Drosophila melanogaster PAT complex subunit CCDC47 (Dmel\CG17593)

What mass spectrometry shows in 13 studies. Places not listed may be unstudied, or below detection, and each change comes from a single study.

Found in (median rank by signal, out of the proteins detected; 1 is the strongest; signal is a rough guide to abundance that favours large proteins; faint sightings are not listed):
prepupa — rank 1300 of 6900 (1 study)
midgut — rank 810 of 1900 (2 studies, 730 to 890)
S2R+ cells — rank 1400 of 4200 (1 study)
embryo — rank 910 of 1600 (1 study)
larva — rank 1600 of 5100 (2 studies)
head — rank 1800 of 5300 (3 studies, 1800 to 2300)
flight muscle — rank 1300 of 2200 (1 study)
testis — rank 2200 of 5700 (1 study)

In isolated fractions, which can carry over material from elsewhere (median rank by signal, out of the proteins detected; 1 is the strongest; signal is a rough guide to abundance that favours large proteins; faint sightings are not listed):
Kc167 cells, nucleus — rank 930 of 3600 (1 study)

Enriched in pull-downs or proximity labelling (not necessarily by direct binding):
Golgi Mgat2-TurboID vs cytosolic V5-TurboID labeling — NeutrAvidin pull-downs of biotinylated proteins from fat body of Drosophila melanogaster larvae 6 h after wing imaginal disc ablation — 2.3× (n=3)
ER BirA*G3-ER vs cytosolic V5-TurboID labeling — NeutrAvidin pull-downs of biotinylated proteins from fat body of Drosophila melanogaster larvae 6 h after wing imaginal disc ablation — 3.2× (n=3)
Golgi Mgat2-TurboID vs lacZ without TurboID — NeutrAvidin pull-downs of biotinylated proteins from fat body of Drosophila melanogaster larvae 6 h after wing imaginal disc ablation — 10× (n=3)
Golgi Mgat2-TurboID vs cytosolic V5-TurboID labeling — NeutrAvidin pull-downs of biotinylated proteins from fat body of Drosophila melanogaster larvae 0 h after wing imaginal disc ablation — 3.5× (n=3); this study has 6 more such comparisons